Title: Staphylococcus aureus RNA methyltransferase, TrmA family (rumA) [A0A0H2XEB5]

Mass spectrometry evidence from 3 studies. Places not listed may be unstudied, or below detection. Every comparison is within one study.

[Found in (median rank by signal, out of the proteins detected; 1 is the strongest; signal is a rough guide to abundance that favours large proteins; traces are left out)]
- cultured cells	#1000 of 1900 (2 studies, 980 to 1100)

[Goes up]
- Staphylococcus aureus USA300 JE2 cultures in BHI broth; cefazolin (16 µg/mL) vs untreated: 3.5-fold (n=3)

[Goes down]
- secreted proteins from Staphylococcus aureus USA300 LAC cultures grown in TSB; 16 h vs 3 h of growth: quantified only in 3 h (n=4)